# Arabidopsis thaliana At2g03780, At2g03780

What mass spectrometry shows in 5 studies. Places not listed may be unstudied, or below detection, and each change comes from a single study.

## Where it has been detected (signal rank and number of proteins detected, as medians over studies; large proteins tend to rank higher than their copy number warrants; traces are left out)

seedling [no. 3900 of 6100 (2 studies, 3700 to 4000)]
seed [no. 4400 of 7800 (1 study)]
whole plant [no. 4400 of 7700 (2 studies, 3300 to 5600)]

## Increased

Arabidopsis thaliana plants | nitrogen starvation vs control with nitrogen, in atg5 knockout | 1.5-fold (n=4)